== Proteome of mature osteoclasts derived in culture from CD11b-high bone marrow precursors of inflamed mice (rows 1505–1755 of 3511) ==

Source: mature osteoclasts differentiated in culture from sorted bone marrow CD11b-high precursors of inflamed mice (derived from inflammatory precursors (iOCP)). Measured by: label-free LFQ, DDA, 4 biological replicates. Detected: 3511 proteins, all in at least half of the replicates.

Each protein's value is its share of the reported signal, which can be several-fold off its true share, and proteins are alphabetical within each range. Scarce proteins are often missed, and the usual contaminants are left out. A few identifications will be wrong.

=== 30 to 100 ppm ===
{"gene": "Abcb6", "name": "ATP-binding cassette sub-family B member 6"}
{"gene": "Abcd1", "name": "ATP-binding cassette sub-family D member 1"}
{"gene": "Abcf2", "name": "ATP-binding cassette sub-family F member 2"}
{"gene": "Abhd16a", "name": "Phosphatidylserine lipase ABHD16A"}
{"gene": "Acad8", "name": "Isobutyryl-CoA dehydrogenase, mitochondrial"}
{"gene": "Acot2/Acot1", "name": "Acyl-coenzyme A thioesterase 2, mitochondrial"}
{"gene": "Acot9", "name": "Acyl-coenzyme A thioesterase 9, mitochondrial"}
{"gene": "Acox1", "name": "Peroxisomal acyl-coenzyme A oxidase 1"}
{"gene": "Acsf3", "name": "Malonate--CoA ligase ACSF3, mitochondrial"}
{"gene": "Acsl4", "name": "Long-chain-fatty-acid--CoA ligase 4"}
{"gene": "Adgre5", "name": "Adhesion G protein-coupled receptor E5"}
{"gene": "Adprh", "name": "ADP-ribosylhydrolase ARH1"}
{"gene": "Agl", "name": "Glycogen debranching enzyme"}
{"gene": "Aimp2", "name": "Aminoacyl tRNA synthase complex-interacting multifunctional protein 2"}
{"gene": "Ak1", "name": "Adenylate kinase isoenzyme 1"}
{"gene": "Ak3", "name": "GTP:AMP phosphotransferase AK3, mitochondrial"}
{"gene": "Akr7a2", "name": "Aflatoxin B1 aldehyde reductase member 2"}
{"gene": "Aldh3a2", "name": "Aldehyde dehydrogenase family 3 member A2"}
{"gene": "Ano6", "name": "Anoctamin-6"}
{"gene": "Anxa11", "name": "Annexin A11"}
{"gene": "Ap1b1", "name": "AP-1 complex subunit beta-1"}
{"gene": "Ap1g1", "name": "AP-1 complex subunit gamma-1"}
{"gene": "Ap3m1", "name": "AP-3 complex subunit mu-1"}
{"gene": "Apeh", "name": "Acylamino-acid-releasing enzyme"}
{"gene": "Apip", "name": "Methylthioribulose-1-phosphate dehydratase"}
{"gene": "Aqr", "name": "RNA helicase aquarius"}
{"gene": "Arf4", "name": "ADP-ribosylation factor 4"}
{"gene": "Arfgap2", "name": "ADP-ribosylation factor GTPase-activating protein 2"}
{"gene": "Arhgap10", "name": "Rho GTPase-activating protein 10"}
{"gene": "Arl1", "name": "ADP-ribosylation factor-like protein 1"}
{"gene": "Arln", "name": "Sarcoplasmic/endoplasmic reticulum calcium ATPase regulator ARLN"}
{"gene": "Arpp19", "name": "cAMP-regulated phosphoprotein 19"}
{"gene": "Atrx", "name": "Transcriptional regulator ATRX"}
{"gene": "Atxn2", "name": "Ataxin-2"}
{"gene": "B2m", "name": "Beta-2-microglobulin"}
{"gene": "Bola2", "name": "BolA-like protein 2"}
{"gene": "Brix1", "name": "Ribosome biogenesis protein BRX1 homolog"}
{"gene": "Btf3l4", "name": "Transcription factor BTF3 homolog 4"}
{"gene": "Cars1", "name": "Cysteine--tRNA ligase, cytoplasmic"}
{"gene": "Cbr4", "name": "3-oxoacyl-[acyl-carrier-protein] reductase"}
{"gene": "Cbx1", "name": "Chromobox protein homolog 1"}
{"gene": "Cdc42se2", "name": "CDC42 small effector protein 2"}
{"gene": "Cdk6", "name": "Cyclin-dependent kinase 6"}
{"gene": "Celf1", "name": "CUGBP Elav-like family member 1"}
{"gene": "Cenpf", "name": "Centromere protein F"}
{"gene": "Cfdp1", "name": "Craniofacial development protein 1"}
{"gene": "Cherp", "name": "Calcium homeostasis endoplasmic reticulum protein"}
{"gene": "Chordc1", "name": "Cysteine and histidine-rich domain-containing protein 1"}
{"gene": "Chtop", "name": "Chromatin target of PRMT1 protein"}
{"gene": "Cisd2", "name": "CDGSH iron-sulfur domain-containing protein 2"}
{"gene": "Clip1", "name": "CAP-Gly domain-containing linker protein 1"}
{"gene": "Cmtm7", "name": "CKLF-like MARVEL transmembrane domain-containing protein 7"}
{"gene": "Cops2", "name": "COP9 signalosome complex subunit 2"}
{"gene": "Cops3", "name": "COP9 signalosome complex subunit 3"}
{"gene": "Coq5", "name": "2-methoxy-6-polyprenyl-1,4-benzoquinol methylase, mitochondrial"}
{"gene": "Csf1r", "name": "Macrophage colony-stimulating factor 1 receptor"}
{"gene": "Csnk2b", "name": "Casein kinase II subunit beta"}
{"gene": "Cstf2", "name": "Cleavage stimulation factor subunit 2"}
{"gene": "Dad1", "name": "Dolichyl-diphosphooligosaccharide--protein glycosyltransferase subunit DAD1"}
{"gene": "Ddx23", "name": "Probable ATP-dependent RNA helicase DDX23"}
{"gene": "Ddx39a", "name": "ATP-dependent RNA helicase DDX39A"}
{"gene": "Dek", "name": "Protein DEK"}
{"gene": "Dhrs7b", "name": "Dehydrogenase/reductase SDR family member 7B"}
{"gene": "Dmxl1", "name": "DmX-like protein 1"}
{"gene": "Dnajc5", "name": "DnaJ homolog subfamily C member 5"}
{"gene": "Dnpep", "name": "Aspartyl aminopeptidase"}
{"gene": "Dock7", "name": "Dedicator of cytokinesis protein 7"}
{"gene": "Dok1", "name": "Docking protein 1"}
{"gene": "Dok3", "name": "Docking protein 3"}
{"gene": "Drg1", "name": "Developmentally-regulated GTP-binding protein 1"}
{"gene": "Drg2", "name": "Developmentally-regulated GTP-binding protein 2"}
{"gene": "Dynlrb1", "name": "Dynein light chain roadblock-type 1"}
{"gene": "Ebp", "name": "3-beta-hydroxysteroid-Delta(8),Delta(7)-isomerase"}
{"gene": "Ecsit", "name": "Evolutionarily conserved signaling intermediate in Toll pathway, mitochondrial"}
{"gene": "Eif5", "name": "Eukaryotic translation initiation factor 5"}
{"gene": "Elob", "name": "Elongin-B"}
{"gene": "Elovl1", "name": "Very long chain fatty acid elongase 1"}
{"gene": "Emc7", "name": "Endoplasmic reticulum membrane protein complex subunit 7"}
{"gene": "Endog", "name": "Endonuclease G, mitochondrial"}
{"gene": "Ergic1", "name": "Endoplasmic reticulum-Golgi intermediate compartment protein 1"}
{"gene": "Ero1a", "name": "ERO1-like protein alpha"}
{"gene": "Fam234a", "name": "Protein FAM234A"}
{"gene": "Ftsj3", "name": "pre-rRNA 2'-O-ribose RNA methyltransferase FTSJ3"}
{"gene": "Fyb1", "name": "FYN-binding protein 1"}
{"gene": "G3bp2", "name": "Ras GTPase-activating protein-binding protein 2"}
{"gene": "Galns", "name": "N-acetylgalactosamine-6-sulfatase"}
{"gene": "Galnt2", "name": "Polypeptide N-acetylgalactosaminyltransferase 2"}
{"gene": "Gcdh", "name": "Glutaryl-CoA dehydrogenase, mitochondrial"}
{"gene": "Gclm", "name": "Glutamate--cysteine ligase regulatory subunit"}
{"gene": "Git2", "name": "ARF GTPase-activating protein GIT2"}
{"gene": "Gmds", "name": "GDP-mannose 4,6 dehydratase"}
{"gene": "Gnai3", "name": "Guanine nucleotide-binding protein G(i) subunit alpha-3"}
{"gene": "Gosr1", "name": "Golgi SNAP receptor complex member 1"}
{"gene": "Gps1", "name": "COP9 signalosome complex subunit 1"}
{"gene": "Grsf1", "name": "G-rich sequence factor 1"}
{"gene": "Gss", "name": "Glutathione synthetase"}
{"gene": "Gys1", "name": "Glycogen [starch] synthase, muscle"}
{"gene": "Hint2", "name": "Adenosine 5'-monophosphoramidase HINT2"}
{"gene": "Hmgb3", "name": "High mobility group protein B3"}
{"gene": "Ifi204", "name": "Interferon-activable protein 204"}
{"gene": "Ik", "name": "Protein Red"}
{"gene": "Ipo4", "name": "Importin-4"}
{"gene": "Iscu", "name": "Iron-sulfur cluster assembly enzyme ISCU"}
{"gene": "Jpt1", "name": "Jupiter microtubule associated homolog 1"}
{"gene": "Lgals3bp", "name": "Galectin-3-binding protein"}
{"gene": "Lnpep", "name": "Leucyl-cystinyl aminopeptidase"}
{"gene": "Lrp1", "name": "Prolow-density lipoprotein receptor-related protein 1"}
{"gene": "Lsm4", "name": "U6 snRNA-associated Sm-like protein LSm4"}
{"gene": "Man2a1", "name": "Alpha-mannosidase 2"}
{"gene": "Map2k1", "name": "Dual specificity mitogen-activated protein kinase kinase 1"}
{"gene": "Mapk1", "name": "Mitogen-activated protein kinase 1"}
{"gene": "Marcks", "name": "Myristoylated alanine-rich C-kinase substrate"}
{"gene": "Mat2b", "name": "Methionine adenosyltransferase 2 subunit beta"}
{"gene": "Mcm2", "name": "DNA replication licensing factor MCM2"}
{"gene": "Mcm7", "name": "DNA replication licensing factor MCM7"}
{"gene": "Memo1", "name": "Protein MEMO1"}
{"gene": "Metap2", "name": "Methionine aminopeptidase 2"}
{"gene": "Mfsd10", "name": "Major facilitator superfamily domain-containing protein 10"}
{"gene": "Mink1", "name": "Misshapen-like kinase 1"}
{"gene": "Mrpl18", "name": "Large ribosomal subunit protein uL18m"}
{"gene": "Mrpl21", "name": "Large ribosomal subunit protein bL21m"}
{"gene": "Mrpl23", "name": "Large ribosomal subunit protein uL23m"}
{"gene": "Mrpl24", "name": "Large ribosomal subunit protein uL24m"}
{"gene": "Mrpl3", "name": "Large ribosomal subunit protein uL3m"}
{"gene": "Mrpl38", "name": "Large ribosomal subunit protein mL38"}
{"gene": "Mrpl41", "name": "Large ribosomal subunit protein mL41"}
{"gene": "Mrpl44", "name": "Large ribosomal subunit protein mL44"}
{"gene": "Mrpl46", "name": "Large ribosomal subunit protein mL46"}
{"gene": "Mrpl50", "name": "Large ribosomal subunit protein mL50"}
{"gene": "Mrpl9", "name": "Large ribosomal subunit protein bL9m"}
{"gene": "Mrps15", "name": "Small ribosomal subunit protein uS15m"}
{"gene": "Mtnd1", "name": "NADH-ubiquinone oxidoreductase chain 1"}
{"gene": "Mtnd4", "name": "NADH-ubiquinone oxidoreductase chain 4"}
{"gene": "Myh14", "name": "Myosin-14"}
{"gene": "Napg", "name": "Gamma-soluble NSF attachment protein"}
{"gene": "Naxe", "name": "NAD(P)H-hydrate epimerase"}
{"gene": "Ncf2", "name": "Neutrophil cytosol factor 2"}
{"gene": "Ndufab1", "name": "Acyl carrier protein, mitochondrial"}
{"gene": "Ndufs4", "name": "NADH dehydrogenase [ubiquinone] iron-sulfur protein 4, mitochondrial"}
{"gene": "Nedd8", "name": "Ubiquitin-like protein NEDD8"}
{"gene": "Nfs1", "name": "Cysteine desulfurase"}
{"gene": "Nhp2", "name": "H/ACA ribonucleoprotein complex subunit 2"}
{"gene": "Nln", "name": "Neurolysin, mitochondrial"}
{"gene": "Nol6", "name": "Nucleolar protein 6"}
{"gene": "Nop10", "name": "H/ACA ribonucleoprotein complex subunit 3"}
{"gene": "Nploc4", "name": "Nuclear protein localization protein 4 homolog"}
{"gene": "Nudt21", "name": "Cleavage and polyadenylation specificity factor subunit 5"}
{"gene": "Nup107", "name": "Nuclear pore complex protein Nup107"}
{"gene": "Nup205", "name": "Nucleoporin 205"}
{"gene": "Nup35", "name": "Nucleoporin NUP35"}
{"gene": "Nup43", "name": "Nucleoporin Nup43"}
{"gene": "Oxsm", "name": "3-oxoacyl-[acyl-carrier-protein] synthase, mitochondrial"}
{"gene": "Pabpn1", "name": "Polyadenylate-binding protein 2"}
{"gene": "Pam16", "name": "Mitochondrial import inner membrane translocase subunit TIM16"}
{"gene": "Pcmt1", "name": "Protein-L-isoaspartate(D-aspartate) O-methyltransferase"}
{"gene": "Pcnp", "name": "PEST proteolytic signal-containing nuclear protein"}
{"gene": "Pcyt1a", "name": "Choline-phosphate cytidylyltransferase A"}
{"gene": "Pdcd5", "name": "Programmed cell death protein 5"}
{"gene": "Pdcl3", "name": "Phosducin-like protein 3"}
{"gene": "Pdk1", "name": "[Pyruvate dehydrogenase (acetyl-transferring)] kinase isozyme 1, mitochondrial"}
{"gene": "Pelo", "name": "Protein pelota homolog"}
{"gene": "Pfdn2", "name": "Prefoldin subunit 2"}
{"gene": "Pfkfb2", "name": "6-phosphofructo-2-kinase/fructose-2,6-bisphosphatase 2"}
{"gene": "Pgm3", "name": "Phosphoacetylglucosamine mutase"}
{"gene": "Phgdh", "name": "D-3-phosphoglycerate dehydrogenase"}
{"gene": "Picalm", "name": "Phosphatidylinositol-binding clathrin assembly protein"}
{"gene": "Piezo1", "name": "Piezo-type mechanosensitive ion channel component 1"}
{"gene": "Pin4", "name": "Peptidyl-prolyl cis-trans isomerase NIMA-interacting 4"}
{"gene": "Pip4p2", "name": "Type 2 phosphatidylinositol 4,5-bisphosphate 4-phosphatase"}
{"gene": "Plcb2", "name": "1-phosphatidylinositol 4,5-bisphosphate phosphodiesterase beta-2"}
{"gene": "Plxnb2", "name": "Plexin-B2"}
{"gene": "Ppa2", "name": "Inorganic pyrophosphatase 2, mitochondrial"}
{"gene": "Ppp1r18", "name": "Phostensin"}
{"gene": "Ppp3ca", "name": "Protein phosphatase 3 catalytic subunit alpha"}
{"gene": "Prkra", "name": "Interferon-inducible double-stranded RNA-dependent protein kinase activator A"}
{"gene": "Prpf31", "name": "U4/U6 small nuclear ribonucleoprotein Prp31"}
{"gene": "Prpf6", "name": "Pre-mRNA-processing factor 6"}
{"gene": "Prrc1", "name": "Protein PRRC1"}
{"gene": "Psmb5", "name": "Proteasome subunit beta type-5"}
{"gene": "Psmd10", "name": "26S proteasome non-ATPase regulatory subunit 10"}
{"gene": "Psmd9", "name": "26S proteasome non-ATPase regulatory subunit 9"}
{"gene": "Pwp2", "name": "Periodic tryptophan protein 2 homolog"}
{"gene": "Pycard", "name": "Apoptosis-associated speck-like protein containing a CARD"}
{"gene": "Qki", "name": "KH domain-containing RNA-binding protein QKI"}
{"gene": "Rab21", "name": "Ras-related protein Rab-21"}
{"gene": "Rab32", "name": "Ras-related protein Rab-32"}
{"gene": "Rab5a", "name": "Ras-related protein Rab-5A"}
{"gene": "Rab5b", "name": "Ras-related protein Rab-5B"}
{"gene": "Rae1", "name": "mRNA export factor"}
{"gene": "Ranbp10", "name": "Ran-binding protein 10"}
{"gene": "Ranbp3", "name": "Ran-binding protein 3"}
{"gene": "Rap2c", "name": "Ras-related protein Rap-2c"}
{"gene": "Raver1", "name": "Ribonucleoprotein PTB-binding 1"}
{"gene": "Rbx1", "name": "E3 ubiquitin-protein ligase RBX1"}
{"gene": "RTRAF", "name": "RNA transcription, translation and transport factor protein"}
{"gene": "Sae1", "name": "SUMO-activating enzyme subunit 1"}
{"gene": "Sars2", "name": "Serine--tRNA ligase, mitochondrial"}
{"gene": "Sart3", "name": "Spliceosome associated factor 3, U4/U6 recycling protein"}
{"gene": "Sec11a", "name": "Signal peptidase complex catalytic subunit SEC11A"}
{"gene": "Serpinb8", "name": "Serpin B8"}
{"gene": "Sgsh", "name": "Heparan N-sulfatase"}
{"gene": "Sh3gl1", "name": "Endophilin-A2"}
{"gene": "Sh3pxd2b", "name": "SH3 and PX domain-containing protein 2B"}
{"gene": "Sipa1", "name": "Signal-induced proliferation-associated protein 1"}
{"gene": "Slc25a20", "name": "Mitochondrial carnitine/acylcarnitine carrier protein"}
{"gene": "Smarcd2", "name": "SWI/SNF-related matrix-associated actin-dependent regulator of chromatin subfamily D member 2"}
{"gene": "Smpdl3a", "name": "Cyclic GMP-AMP phosphodiesterase SMPDL3A"}
{"gene": "Snrpa1", "name": "U2 small nuclear ribonucleoprotein A'"}
{"gene": "Snrpb2", "name": "U2 small nuclear ribonucleoprotein B''"}
{"gene": "Snx6", "name": "Sorting nexin-6"}
{"gene": "Sphk2", "name": "Sphingosine kinase 2"}
{"gene": "Sptlc2", "name": "Serine palmitoyltransferase 2"}
{"gene": "Srp54", "name": "Signal recognition particle subunit SRP54"}
{"gene": "Srsf11", "name": "Serine and arginine-rich splicing factor 11"}
{"gene": "Stk4", "name": "Serine/threonine-protein kinase 4"}
{"gene": "Stom", "name": "Stomatin"}
{"gene": "Stx4", "name": "Syntaxin-4"}
{"gene": "Stx8", "name": "Syntaxin-8"}
{"gene": "Sub1", "name": "Activated RNA polymerase II transcriptional coactivator p15"}
{"gene": "Sympk", "name": "Symplekin"}
{"gene": "Sypl1", "name": "Synaptophysin-like protein 1"}
{"gene": "Taco1", "name": "Translational activator of cytochrome c oxidase 1"}
{"gene": "Timm10", "name": "Mitochondrial import inner membrane translocase subunit Tim10"}
{"gene": "Timm17a", "name": "Mitochondrial import inner membrane translocase subunit Tim17-A"}
{"gene": "Timm8a1", "name": "Mitochondrial import inner membrane translocase subunit Tim8 A"}
{"gene": "Timm9", "name": "Mitochondrial import inner membrane translocase subunit Tim9"}
{"gene": "Tjp2", "name": "Tight junction protein 2"}
{"gene": "Tmem11", "name": "Transmembrane protein 11, mitochondrial"}
{"gene": "Tmem205", "name": "Transmembrane protein 205"}
{"gene": "Tmem214", "name": "Transmembrane protein 214"}
{"gene": "Tmem65", "name": "Transmembrane protein 65"}
{"gene": "Tmsb10", "name": "Thymosin beta-10"}
{"gene": "Tnpo1", "name": "Transportin-1"}
{"gene": "Tomm34", "name": "Mitochondrial import receptor subunit TOM34"}
{"gene": "Tpd52", "name": "Tumor protein D52"}
{"gene": "Tra2a", "name": "Transformer-2 protein homolog alpha"}
{"gene": "Txndc17", "name": "Thioredoxin domain-containing protein 17"}
{"gene": "Uba2", "name": "SUMO-activating enzyme subunit 2"}
{"gene": "Ubap2", "name": "Ubiquitin-associated protein 2"}
{"gene": "Ube2d3/Ube2d2", "name": "Ubiquitin-conjugating enzyme E2 D3"}
{"gene": "Ube2g2", "name": "Ubiquitin-conjugating enzyme E2 G2"}
{"gene": "Uchl5", "name": "Ubiquitin carboxyl-terminal hydrolase isozyme L5"}
{"gene": "Utp15", "name": "U3 small nucleolar RNA-associated protein 15 homolog"}
{"gene": "Vps39", "name": "Vam6/Vps39-like protein"}
{"gene": "Vps4b", "name": "Vacuolar protein sorting-associated protein 4B"}
{"gene": "Vta1", "name": "Vacuolar protein sorting-associated protein VTA1 homolog"}
{"gene": "Wdr36", "name": "WD repeat domain 36"}
{"gene": "Wdr91", "name": "WD repeat-containing protein 91"}
{"gene": "Xpr1", "name": "Solute carrier family 53 member 1"}
{"gene": "Yme1l1", "name": "ATP-dependent zinc metalloprotease YME1L1"}
{"gene": "Zc3h11a", "name": "Zinc finger CCCH domain-containing protein 11A"}